# Neurospora crassa prk-1 (Protein kinase gsk3)

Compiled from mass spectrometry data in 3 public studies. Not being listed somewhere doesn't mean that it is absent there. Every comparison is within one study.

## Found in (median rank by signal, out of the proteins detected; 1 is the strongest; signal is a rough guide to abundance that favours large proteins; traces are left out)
conidia — rank 210 of 3600 (1 study)
mycelium — rank 290 of 3600 (1 study)
cultured cells — rank 390 of 3200 (2 studies, 390 to 400)